Title: MAB_2321 (Translation initiation factor IF-3) in Mycobacteroides abscessus

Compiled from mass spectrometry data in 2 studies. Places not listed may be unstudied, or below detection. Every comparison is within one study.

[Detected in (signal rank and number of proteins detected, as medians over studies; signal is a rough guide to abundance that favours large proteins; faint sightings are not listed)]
- cultured cells | #410 of 2700 (1 study)

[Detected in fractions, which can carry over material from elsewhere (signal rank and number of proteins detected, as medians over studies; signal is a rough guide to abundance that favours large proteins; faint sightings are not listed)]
- cultured cells, extracellular vesicles | #26 of 89 (1 study)
- 16HBE14o- cells, microvesicles (Homo sapiens with Mycobacteroides abscessus) | #750 of 4500 (1 study)